**DNA helicase (MCM4), Gallus gallus**

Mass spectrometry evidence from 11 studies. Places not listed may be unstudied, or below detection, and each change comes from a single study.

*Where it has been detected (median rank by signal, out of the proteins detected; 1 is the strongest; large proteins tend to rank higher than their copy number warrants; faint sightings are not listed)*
• bursa of Fabricius (Gallus gallus with Reticuloendotheliosis virus) — no. 78 of 5600 (1 study)
• DT40 cells — no. 180 of 5100 (2 studies, 110 to 250)
• midbrain — no. 520 of 5800 (1 study)
• chondrogenic micromass culture — no. 730 of 5900 (1 study)
• skeletal muscle — no. 430 of 1000 (1 study)
• embryonic fibroblasts — no. 1300 of 2300 (1 study)
• brain — no. 2400 of 6300 (1 study)
• liver — no. 2200 of 3300 (2 studies, 700 to 3700)

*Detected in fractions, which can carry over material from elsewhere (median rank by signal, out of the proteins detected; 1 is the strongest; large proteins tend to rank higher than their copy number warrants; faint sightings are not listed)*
• DT40 cells, chromatin — no. 110 of 4200 (1 study)
• cultured cells, chromosome scaffold — no. 59 of 300 (1 study)

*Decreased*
• day 15 vs day 1 of chondrogenic culture [chondrogenic micromass cultures from chicken embryonic limb bud chondroprogenitor cells]: 13x (n=3)
• day 6 vs day 1 of chondrogenic culture [chondrogenic micromass cultures from chicken embryonic limb bud chondroprogenitor cells]: 5.6x (n=3)

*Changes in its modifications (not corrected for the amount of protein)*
• S29 phosphorylation (E1C2U4): cold storage at 16 °C for 1 day vs fresh [chicken embryos (blastoderm)]: 1.4x lower (n=3)
• S29 phosphorylation (E1C2U4): diapause (cold storage at 16 °C for about a week) vs fresh [chicken embryos (blastoderm)]: 1.4x lower (n=3)
• S29 phosphorylation (E1C2U4): 4 h incubation at 37.8 °C vs diapause [chicken embryos (blastoderm)]: 1.8x higher (n=3)
• S52 phosphorylation (E1C2U4): 4 h incubation at 37.8 °C vs diapause [chicken embryos (blastoderm)]: 1.4x lower (n=3)
• S68 phosphorylation (E1C2U4): 4 h incubation at 37.8 °C vs diapause [chicken embryos (blastoderm)]: 1.7x higher (n=3)
• S84+S85 phosphorylation (E1C2U4): 4 h incubation at 37.8 °C vs diapause [chicken embryos (blastoderm)]: 1.5x higher (n=3)